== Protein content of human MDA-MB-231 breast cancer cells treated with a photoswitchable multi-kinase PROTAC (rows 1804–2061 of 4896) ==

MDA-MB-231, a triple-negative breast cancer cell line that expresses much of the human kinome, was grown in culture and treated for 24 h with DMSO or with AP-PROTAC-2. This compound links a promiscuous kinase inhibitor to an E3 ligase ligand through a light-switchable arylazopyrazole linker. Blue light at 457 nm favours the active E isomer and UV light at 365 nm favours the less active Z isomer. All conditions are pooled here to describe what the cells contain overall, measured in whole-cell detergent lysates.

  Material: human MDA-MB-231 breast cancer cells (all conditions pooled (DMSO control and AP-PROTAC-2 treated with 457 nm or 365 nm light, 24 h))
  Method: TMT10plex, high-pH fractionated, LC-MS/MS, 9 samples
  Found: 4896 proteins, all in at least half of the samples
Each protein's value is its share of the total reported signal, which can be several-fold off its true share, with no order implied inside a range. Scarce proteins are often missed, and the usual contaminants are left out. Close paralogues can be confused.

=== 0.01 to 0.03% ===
  AACS
  AASDHPPT
  ACOT13
  ACTR10
  AGFG1
  ALDH3A2
  ANTXR2
  APLP2
  ARFIP2
  ARHGAP35
  ARHGEF7
  ARL8B
  ASAH1
  ATL2
  ATP5ME
  ATP6V1B2
  AUP1
  BCAT1
  BMS1
  BTAF1
  BTF3L4
  C11orf98
  CASP8
  CBX1
  CCNB2
  CDK12
  CFDP1
  CHMP2A
  CISD2
  CKS1B
  CLPP
  CORO7
  COX6C
  CSNK2A2
  CTSA
  CUX1
  CYP51A1
  DAG1
  DHX29
  DLGAP4
  DNAAF10
  DNAJC2
  DNPEP
  DTD1
  ECHDC1
  EIF2D
  ELOVL5
  ELP3
  ELP4
  ERAP1
  ERI3
  ERP44
  EXOC1
  EXOC8
  EXOSC6
  FMNL2
  FNBP1
  FTSJ3
  FUT8
  FYCO1
  GCLC
  GET4
  GLG1
  GMDS
  GMFG
  GOLGA5
  GPHN
  GPR108
  GSK3A
  GSR
  GYS1
  H1-0
  H2AC7/H2AC18/H2AC14/…
  H3C1/H3C15/H3-4/…
  HCCS
  HDHD5
  HEXIM1
  IKBKB
  IKBKG
  ILVBL
  IST1
  ITCH
  ITM2C
  ITPA
  IWS1
  JUP
  KIF14
  KIF1B
  KRI1
  KRR1
  LACTB
  LAMP1
  LARP7
  LBR
  LCLAT1
  LEMD3
  LGALS8
  LRRC40
  LSM2
  LZIC
  MAD2L1
  MAP2K4
  MAP7D1
  MAT2B
  MAVS
  ME1
  MED20
  MESD
  MICAL3
  MMP14
  MOB1B/MOB1A
  MRPL12
  MRPL13
  MRPL15
  MRPL37
  MRPL39
  MRPL53
  MRPS23
  MYG1
  MYO5A
  NAGK
  NBN
  NDUFAF2
  NDUFS2
  NEDD8
  NIF3L1
  NIPBL
  NIT2
  NMD3
  NMT2
  NPTN
  NR3C1
  NT5DC1
  NT5DC3
  NUCB1
  NUP85
  NUP88
  NUSAP1
  OARD1
  OXR1
  PAPSS1
  PDLIM4
  PEA15
  PEF1
  PFDN1
  PFDN5
  PGP
  PI4K2A
  PIH1D1
  PIN4
  PLXNA1
  POFUT1
  POLDIP2
  POLR1A
  PPFIBP1
  PPIH
  PPME1
  PPP1R8
  PPP6R1
  PPP6R3
  PPT1
  PQBP1
  PREB
  PSMG2
  PTGR2
  PTK2
  PYCR1
  QNG1
  QSER1
  RAB32
  RAB34
  RABEP1
  RAD21
  RAD23A
  RAE1
  RBBP6
  RBM15
  RBM22
  RBM8A
  REEP5
  RELA
  RFPL4A/RFPL4AL1
  RFTN1
  RIOK1
  RPS6KB1
  RSL1D1
  RTCA
  S100A16
  SAP130
  SAP30BP
  SCAMP4
  SCARB1
  SCARB2
  SCYL1
  SDF4
  SEC13
  SEC62
  SERF2
  SERINC1
  SF3B4
  SF3B6
  SH3PXD2B
  SLAIN2
  SLC25A10
  SLTM
  SMAD3
  SMARCA4
  SMARCAD1
  SMG9
  SNRPC
  SNU13
  SNX9
  SPAG5
  SPANXB1
  SQSTM1
  SRI
  SRRM1
  SRSF5
  STAG2
  STAMBP
  STIM1
  STX12
  STX5
  TAF15
  TAX1BP1
  TBC1D23
  TBL1XR1
  TFIP11
  THOC2
  TIMP3
  TMED5
  TMEM165
  TMEM30A
  TMEM43
  TNC
  TOMM22
  TRA2B
  TRAPPC3
  TRMT1
  TRMT10C
  TUBA4A
  TXLNG
  UBAP2
  UBE2D2
  UBE2T
  UBXN1
  UCK2
  UNC13D
  UQCR10
  USP13
  VAC14
  WBP2
  WDR12
  XAB2
  YME1L1
  YY1
  ZC3H14
  ZZEF1